Title: APZ42_023120 – Coatomer subunit alpha, Daphnia magna

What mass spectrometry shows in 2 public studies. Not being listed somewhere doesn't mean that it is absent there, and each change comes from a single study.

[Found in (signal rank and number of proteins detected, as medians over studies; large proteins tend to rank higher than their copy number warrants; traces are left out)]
• whole organism [#300 of 2300 (1 study)]
• gut [#770 of 5000 (1 study)]
• whole body [#930 of 4400 (1 study)]